## Rattus norvegicus Transducin-like enhancer protein 4 (Tle4)

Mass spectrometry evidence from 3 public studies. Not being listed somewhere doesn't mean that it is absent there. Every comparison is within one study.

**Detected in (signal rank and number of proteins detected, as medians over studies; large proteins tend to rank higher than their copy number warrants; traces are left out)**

INS-1 cells  rank 2800 of 4600 (1 study)
neurointermediate lobe of pituitary  rank 3700 of 7800 (1 study)
INS-1E cells  rank 5800 of 10000 (1 study)